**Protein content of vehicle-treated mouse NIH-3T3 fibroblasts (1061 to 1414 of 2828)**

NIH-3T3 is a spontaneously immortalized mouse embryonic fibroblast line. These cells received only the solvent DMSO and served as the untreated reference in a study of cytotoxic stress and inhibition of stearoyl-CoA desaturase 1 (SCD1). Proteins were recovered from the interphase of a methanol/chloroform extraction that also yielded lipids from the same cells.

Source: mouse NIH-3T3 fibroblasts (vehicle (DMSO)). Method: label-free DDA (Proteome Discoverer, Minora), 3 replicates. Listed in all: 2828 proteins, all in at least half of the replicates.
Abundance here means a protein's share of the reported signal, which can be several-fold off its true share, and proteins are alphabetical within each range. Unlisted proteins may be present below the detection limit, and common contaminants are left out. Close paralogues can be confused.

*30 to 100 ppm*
Uncharacterized protein C11orf98 homolog (1810009A15Rik); UPF0690 protein C1orf52 homolog (2410004B18Rik); ATP-dependent translocase ABCB1 (Abcb1b); ATP-binding cassette sub-family F member 1 (Abcf1); Abl interactor 1 (Abi1); Medium-chain specific acyl-CoA dehydrogenase, mitochondrial (Acadm); Apoptotic chromatin condensation inducer in the nucleus (Acin1); Acyl-coenzyme A thioesterase 9, mitochondrial (Acot9); Actin-like protein 6A (Actl6a); Alpha-actinin-3 (Actn3); Alpha-centractin (Actr1a); Probable inactive tRNA-specific adenosine deaminase-like protein 3 (Adat3); Acireductone dioxygenase (Adi1); Arf-GAP domain and FG repeat-containing protein 1 (Agfg1); Arf-GAP domain and FG repeat-containing protein 2 (Agfg2); S-adenosylhomocysteine hydrolase-like protein 1 (Ahcyl1); Apoptosis-inducing factor 1, mitochondrial (Aifm1); Aminoacyl tRNA synthase complex-interacting multifunctional protein 2 (Aimp2); Aldose reductase-related protein 2 (Akr1b8); Delta-aminolevulinic acid dehydratase (Alad); Ankyrin repeat domain-containing protein 17 (Ankrd17); Ankyrin repeat domain-containing protein 24 (Ankrd24); Adenine phosphoribosyltransferase (Aprt); Aquaporin-1 (Aqp1); ADP-ribosylation factor 3 (Arf3); ADP-ribosylation factor 6 (Arf6); ADP-ribosylation factor GTPase-activating protein 2 (Arfgap2); ADP-ribosylation factor GTPase-activating protein 3 (Arfgap3); Rho guanine nucleotide exchange factor 2 (Arhgef2); Armadillo repeat-containing protein 6 (Armc6).
Actin-related protein 2/3 complex subunit 2 (Arpc2); Sodium/potassium-transporting ATPase subunit beta-3 (Atp1b3); ATP synthase F(0) complex subunit g, mitochondrial (Atp5mg); V-type proton ATPase subunit G 1 (Atp6v1g1); Ataxin-10 (Atxn10); BAG family molecular chaperone regulator 2 (Bag2); Barrier-to-autointegration factor (Banf1); Tyrosine-protein kinase BAZ1B (Baz1b); Bromodomain adjacent to zinc finger domain protein 2A (Baz2a); B-cell receptor-associated protein 31 (Bcap31); Myc box-dependent-interacting protein 1 (Bin1); Transcription factor BTF3 homolog 4 (Btf3l4); eIF5-mimic protein 1 (Bzw2); Calcyclin-binding protein (Cacybp); Calpain-1 catalytic subunit (Capn1); Histone-arginine methyltransferase CARM1 (Carm1); Caspase-3 (Casp3); Carbonyl reductase [NADPH] 3 (Cbr3); Coiled-coil domain-containing protein 124 (Ccdc124); PAT complex subunit CCDC47 (Ccdc47); Cadherin-2 (Cdh2); Cyclin-dependent kinase 1 (Cdk1); Centrosomal protein of 170 kDa (Cep170); Craniofacial development protein 1 (Cfdp1); Coiled-coil-helix-coiled-coil-helix domain-containing protein 2 (Chchd2); Charged multivesicular body protein 2a (Chmp2a); Anamorsin (Ciapin1); Cyclin-dependent kinases regulatory subunit 1 (Cks1b); Clathrin interactor 1 (Clint1); Clustered mitochondria protein homolog (Cluh).
Protein canopy homolog 4 (Cnpy4); Collagen alpha-2(IV) chain (Col4a2); Collagen alpha-1(VI) chain (Col6a1); Collectin-12 (Colec12); Coatomer subunit beta' (Copb2); Coatomer subunit epsilon (Cope); Coatomer subunit gamma-1 (Copg1); COP9 signalosome complex subunit 2 (Cops2); Cytochrome c oxidase subunit 6A1, mitochondrial (Cox6a1); Copine-3 (Cpne3); Crk-like protein (Crkl); Peroxisomal carnitine O-octanoyltransferase (Crot); Cystatin-B (Cstb); Cleavage stimulation factor subunit 2 tau variant (Cstf2t); CYFIP-related Rac1 interactor B (Cyrib); ATP-dependent RNA helicase DDX18 (Ddx18); ATP-dependent RNA helicase DDX19A (Ddx19a); Probable ATP-dependent RNA helicase DDX56 (Ddx56); 2,4-dienoyl-CoA reductase [(3E)-enoyl-CoA-producing], mitochondrial (Decr1); Density-regulated protein (Denr); Desmin (Des); Dihydrofolate reductase (Dhfr); Dihydrolipoyllysine-residue succinyltransferase component of 2-oxoglutarate dehydrogenase complex, mitochondrial (Dlst); DnaJ homolog subfamily A member 1 (Dnaja1); DnaJ homolog subfamily B member 1 (Dnajb1); DnaJ homolog subfamily B member 11 (Dnajb11); DnaJ homolog subfamily B member 4 (Dnajb4); Dynamin-1-like protein (Dnm1l); Dipeptidyl peptidase 3 (Dpp3); Cytoplasmic dynein 1 light intermediate chain 2 (Dync1li2).
Dynein light chain 1, cytoplasmic (Dynll1); Probable rRNA-processing protein EBP2 (Ebna1bp2); Enoyl-CoA hydratase, mitochondrial (Echs1); Proteasome adapter and scaffold protein ECM29 (Ecpas); Early endosome antigen 1 (Eea1); EF-hand domain-containing protein D2 (Efhd2); EH domain-containing protein 4 (Ehd4); Eukaryotic translation initiation factor 3 subunit H (Eif3h); Eukaryotic translation initiation factor 3 subunit M (Eif3m); Elongin-C (Eloc); Elongator complex protein 1 (Elp1); EMILIN-2 (Emilin2); Transcription and mRNA export factor ENY2 (Eny2); Epoxide hydrolase 1 (Ephx1); Epsin-2 (Epn2); Epidermal growth factor receptor kinase substrate 8-like protein 2 (Eps8l2); Endoplasmic reticulum-Golgi intermediate compartment protein 1 (Ergic1); Endoplasmic reticulum metallopeptidase 1 (Ermp1); Endoplasmic reticulum resident protein 44 (Erp44); Electron transfer flavoprotein-ubiquinone oxidoreductase, mitochondrial (Etfdh); Constitutive coactivator of PPAR-gamma-like protein 1 (FAM120A); Fibulin-2 (Fbln2); Fumarate hydratase, mitochondrial (Fh); Peptidyl-prolyl cis-trans isomerase FKBP11 (Fkbp11); Peptidyl-prolyl cis-trans isomerase FKBP1A (Fkbp1a); Flotillin-2 (Flot2); pre-rRNA 2'-O-ribose RNA methyltransferase FTSJ3 (Ftsj3); H/ACA ribonucleoprotein complex subunit 1 (Gar1); Growth arrest-specific protein 2 (Gas2); Transcriptional repressor p66-beta (Gatad2b).
2-amino-3-ketobutyrate coenzyme A ligase, mitochondrial (Gcat); Glutamate--cysteine ligase regulatory subunit (Gclm); Stalled ribosome sensor GCN1 (Gcn1); Rab GDP dissociation inhibitor alpha (Gdi1); ATPase GET3 (Get3); Elongation factor G, mitochondrial (Gfm1); Glutamine--fructose-6-phosphate aminotransferase [isomerizing] 1 (Gfpt1); GDP-L-fucose synthase (Gfus); Glutaredoxin-related protein 5, mitochondrial (Glrx5); Guanine nucleotide-binding protein G(o) subunit alpha (Gnao1); Guanine nucleotide-binding protein G(s) subunit alpha isoforms short (Gnas); RAB6-interacting golgin (Gorab); COP9 signalosome complex subunit 1 (Gps1); Progranulin (Grn); Glutamate-rich WD repeat-containing protein 1 (Grwd1); Glutathione reductase, mitochondrial (Gsr); Glutathione S-transferase A4 (Gsta4); Glutathione S-transferase Mu 2 (Gstm2); General transcription factor II-I (Gtf2i); 5'-deoxynucleotidase HDDC2 (Hddc2); Hepatoma-derived growth factor-related protein 2 (Hdgfl2); HIRA-interacting protein 3 (Hirip3); High mobility group nucleosome-binding domain-containing protein 3 (Hmgn3); High mobility group nucleosome-binding domain-containing protein 5 (Hmgn5); Heterogeneous nuclear ribonucleoprotein D-like (Hnrnpdl); Heterogeneous nuclear ribonucleoprotein H2 (Hnrnph2); Heterogeneous nuclear ribonucleoprotein L-like (Hnrnpll); Heterogeneous nuclear ribonucleoprotein U-like protein 1 (Hnrnpul1); Very-long-chain 3-oxoacyl-CoA reductase (Hsd17b12); Heat shock 70 kDa protein 14 (Hspa14).
E3 ubiquitin-protein ligase HUWE1 (Huwe1); Huntingtin-interacting protein K (Hypk); Isocitrate dehydrogenase [NAD] subunit gamma 1, mitochondrial (Idh3g); Interferon-induced transmembrane protein 3 (Ifitm3); Importin-9 (Ipo9); Iron-sulfur cluster assembly 2 homolog, mitochondrial (Isca2); Integrin alpha-6 (Itga6); Inosine triphosphate pyrophosphatase (Itpa); Alpha-ketoglutarate dehydrogenase component 4 (Kgd4); Lysine-rich nucleolar protein 1 (Knop1); Importin subunit alpha-4 (Kpna3); Kinectin (Ktn1); Trans-L-3-hydroxyproline dehydratase (L3hypdh); Ragulator complex protein LAMTOR1 (Lamtor1); Ragulator complex protein LAMTOR3 (Lamtor3); Ragulator complex protein LAMTOR5 (Lamtor5); La-related protein 4 (Larp4); Lethal(2) giant larvae protein homolog 1 (Llgl1); Protein ERGIC-53 (Lman1); Protein-lysine 6-oxidase (Lox); Protein LSM14 homolog A (Lsm14a); Putative RNA-binding protein Luc7-like 1 (Luc7l); Cation-dependent mannose-6-phosphate receptor (M6pr); Core histone macro-H2A.1 (Macroh2a1); Protein mago nashi homolog (Magoh); Microtubule-associated protein 1A (Map1a); Microtubule-associated protein 1 light chain 3 beta (Map1lc3b); Dual specificity mitogen-activated protein kinase kinase 2 (Map2k2); Dual specificity mitogen-activated protein kinase kinase 3 (Map2k3); Myristoylated alanine-rich C-kinase substrate (Marcks).
Methionine adenosyltransferase 2 subunit beta (Mat2b); Muscleblind-like protein 1 (Mbnl1); NADP-dependent malic enzyme (Me1); Chromatin modification-related protein MEAF6 (Meaf6); Mediator of RNA polymerase II transcription subunit 19 (Med19); Methionine aminopeptidase 1 (Metap1); Mannosyl-oligosaccharide glucosidase (Mogs); C-type mannose receptor 2 (Mrc2); Large ribosomal subunit protein mL39 (Mrpl39); DNA mismatch repair protein Msh2 (Msh2); DNA mismatch repair protein Msh6 (Msh6); Mevalonate kinase (Mvk); Myeloid-associated differentiation marker (Myadm); Myeloid-derived growth factor (Mydgf); Myosin-14 (Myh14); Nicotinamide phosphoribosyltransferase (Nampt); Alpha-soluble NSF attachment protein (Napa); RNA cytidine acetyltransferase (Nat10); Nuclear cap-binding protein subunit 1 (Ncbp1); Nck-associated protein 1 (Nckap1); Nuclear receptor coactivator 5 (Ncoa5); Nucleoporin NDC1 (Ndc1); Serine/threonine-protein kinase Nek7 (Nek7); MKI67 FHA domain-interacting nucleolar phosphoprotein (Nifk); NmrA-like family domain-containing protein 1 (Nmral1); Glycylpeptide N-tetradecanoyltransferase 2 (Nmt2); Neuroplastin (Nptn); Nucleobindin-2 (Nucb2); ADP-ribose pyrophosphatase, mitochondrial (Nudt9); Nuclear pore complex protein Nup214 (Nup214).
Nucleoporin Nup37 (Nup37); Nuclear pore complex protein Nup50 (Nup50); Nuclear pore glycoprotein p62 (Nup62); Nuclear pore complex protein Nup93 (Nup93); OCIA domain-containing protein 1 (Ociad1); Oxysterol-binding protein-related protein 3 (Osbpl3); Prolyl 4-hydroxylase subunit alpha-2 (P4ha2); Serine/threonine-protein kinase PAK 1 (Pak1); PALM2-AKAP2 fusion protein (Pakap); Bifunctional 3'-phosphoadenosine 5'-phosphosulfate synthase 2 (Papss2); Poly [ADP-ribose] polymerase 1 (Parp1); Protein-L-isoaspartate O-methyltransferase domain-containing protein 2 (Pcmtd2); Procollagen C-endopeptidase enhancer 1 (Pcolce); Protein RRP5 homolog (Pdcd11); PDZ and LIM domain protein 2 (Pdlim2); Pescadillo homolog (Pes1); ATP-dependent 6-phosphofructokinase, platelet type (Pfkp); Glycerol-3-phosphate phosphatase (Pgp); Phosphatidylinositol transfer protein beta isoform (Pitpnb); Cytosolic phospholipase A2 (Pla2g4a); Phospholipase A-2-activating protein (Plaa); 1-phosphatidylinositol 4,5-bisphosphate phosphodiesterase beta-3 (Plcb3); Procollagen-lysine,2-oxoglutarate 5-dioxygenase 1 (Plod1); Pyridoxal phosphate homeostasis protein (Plpbp); Mitochondrial-processing peptidase subunit alpha (Pmpca); Pinin (Pnn); Purine nucleoside phosphorylase (Pnp); DNA-directed RNA polymerase II subunit RPB1 (Polr2a); DNA-directed RNA polymerase II subunit RPB3 (Polr2c); Peptidyl-prolyl cis-trans isomerase G (Ppig).
Peptidyl-prolyl cis-trans isomerase H (Ppih); Peptidyl-prolyl cis-trans isomerase-like 1 (Ppil1); E3 ubiquitin-protein ligase PPP1R11 (Ppp1r11); Phostensin (Ppp1r18); Serine/threonine-protein phosphatase 2A catalytic subunit alpha isoform (Ppp2ca); Polyglutamine-binding protein 1 (Pqbp1); Thioredoxin-dependent peroxide reductase, mitochondrial (Prdx3); Peroxiredoxin-4 (Prdx4); 5'-AMP-activated protein kinase catalytic subunit alpha-1 (Prkaa1); cAMP-dependent protein kinase type I-alpha regulatory subunit (Prkar1a); U4/U6 small nuclear ribonucleoprotein Prp31 (Prpf31); Ribose-phosphate pyrophosphokinase 1 (Prps1); Phosphoribosyl pyrophosphate synthase-associated protein 1 (Prpsap1); Phosphoribosyl pyrophosphate synthase-associated protein 2 (Prpsap2); Proteasome subunit alpha type-4 (Psma4); 26S proteasome non-ATPase regulatory subunit 3 (Psmd3); 26S proteasome non-ATPase regulatory subunit 5 (Psmd5); Proteasome activator complex subunit 1 (Psme1); Polypyrimidine tract-binding protein 2 (Ptbp2); Polypyrimidine tract-binding protein 3 (Ptbp3); Pituitary tumor-transforming gene 1 protein-interacting protein (Pttg1ip); Periodic tryptophan protein 1 homolog (Pwp1); Glutamine--tRNA ligase (Qars1); Dihydropteridine reductase (Qdpr); Ras-related protein Rab-10 (Rab10); Ras-related protein Rab-21 (Rab21); Ras-related protein Rab-2A (Rab2a); Double-strand-break repair protein rad21 homolog (Rad21); UV excision repair protein RAD23 homolog A (Rad23a); DNA repair protein RAD50 (Rad50).
Ran GTPase-activating protein 1 (Rangap1); Radixin (Rdx); Oligoribonuclease, mitochondrial (Rexo2); Replication factor C subunit 2 (Rfc2); Replication factor C subunit 3 (Rfc3); GTP-binding protein Rheb (Rheb); E3 ubiquitin-protein ligase RING2 (Rnf2); Replication protein A 32 kDa subunit (Rpa2); Large ribosomal subunit protein eL33 (Rpl35a); Regulation of nuclear pre-mRNA domain-containing protein 1B (Rprd1b); Small ribosomal subunit protein eS27 (Rps27); Reticulon-3 (Rtn3); Protein S100-A13 (S100a13); Deoxynucleoside triphosphate triphosphohydrolase SAMHD1 (Samhd1); Histone deacetylase complex subunit SAP18 (Sap18); Small COPII coat GTPase SAR1A (Sar1a); U4/U6.U5 tri-snRNP-associated protein 1 (Sart1); Retinoid-inducible serine carboxypeptidase (Scpep1); Succinate dehydrogenase [ubiquinone] iron-sulfur subunit, mitochondrial (Sdhb); Protein transport protein Sec61 subunit gamma (Sec61g); Selenide, water dikinase 1 (Sephs1); Swi5-dependent recombination DNA repair protein 1 homolog (Sfr1); Sphingosine-1-phosphate lyase 1 (Sgpl1); Small glutamine-rich tetratricopeptide repeat-containing protein alpha (Sgta); SH3 domain-binding glutamic acid-rich-like protein 3 (Sh3bgrl3); Superkiller complex protein 8 (Skic8); ADP/ATP translocase 1 (Slc25a4); Solute carrier family 2, facilitated glucose transporter member 1 (Slc2a1); Large neutral amino acids transporter small subunit 1 (Slc7a5); Structural maintenance of chromosomes flexible hinge domain-containing protein 1 (Smchd1).
Synaptosomal-associated protein 23 (Snap23); U5 small nuclear ribonucleoprotein 40 kDa protein (Snrnp40); U2 small nuclear ribonucleoprotein A' (Snrpa1); Small nuclear ribonucleoprotein Sm D1 (Snrpd1); Small nuclear ribonucleoprotein G (Snrpg); Beta-2-syntrophin (Sntb2); Sorting nexin-2 (Snx2); Sorting nexin-3 (Snx3); Sorting nexin-5 (Snx5); Superoxide dismutase [Mn], mitochondrial (Sod2); Protein SON (Son); C-Jun-amino-terminal kinase-interacting protein 4 (Spag9); Signal recognition particle subunit SRP68 (Srp68); Serine/arginine-rich splicing factor 9 (Srsf9); Serine/threonine-protein kinase 10 (Stk10); Serine/threonine-protein kinase 24 (Stk24); Stomatin-like protein 2, mitochondrial (Stoml2); Striatin-3 (Strn3); Syntaxin-binding protein 1 (Stxbp1); Activated RNA polymerase II transcriptional coactivator p15 (Sub1); SUN domain-containing protein 2 (Sun2); DNA repair protein SWI5 homolog (Swi5); Transforming acidic coiled-coil-containing protein 2 (Tacc2); Transcription elongation regulator 1 (Tcerg1); THUMP domain-containing protein 1 (Thumpd1); Mitochondrial import inner membrane translocase subunit TIM50 (Timm50); Mitochondrial import inner membrane translocase subunit Tim8 A (Timm8a1); Transmembrane protein 43 (Tmem43); Mitochondrial import receptor subunit TOM40 homolog (Tomm40); Mitochondrial import receptor subunit TOM70 (Tomm70).
DNA topoisomerase 2-alpha (Top2a); TP53-binding protein 1 (Tp53bp1); Tripeptidyl-peptidase 1 (Tpp1); Transformer-2 protein homolog alpha (Tra2a); E3 ubiquitin-protein ligase TRIM47 (Trim47); Cdc42-interacting protein 4 (Trip10); Elongation factor Ts, mitochondrial (Tsfm); Tubulin--tyrosine ligase-like protein 12 (Ttll12); Twinfilin-2 (Twf2); Alpha-taxilin (Txlna); Thioredoxin reductase 1, cytoplasmic (Txnrd1); Ubiquitin-like modifier-activating enzyme 6 (Uba6); Ubiquitin-associated protein 2 (Ubap2); UTP--glucose-1-phosphate uridylyltransferase (Ugp2); Cytochrome b-c1 complex subunit 7 (Uqcrb); Cytochrome b-c1 complex subunit 6, mitochondrial (Uqcrh); Cytochrome b-c1 complex subunit 8 (Uqcrq); Vesicle-associated membrane protein 3 (Vamp3); Prefoldin subunit 3 (Vbp1); Vacuolar protein sorting-associated protein 4B (Vps4b); Vacuolar protein sorting-associated protein VTA1 homolog (Vta1); Actin-binding protein WASF2 (Wasf2); WW domain-binding protein 11 (Wbp11); Exportin-1 (Xpo1).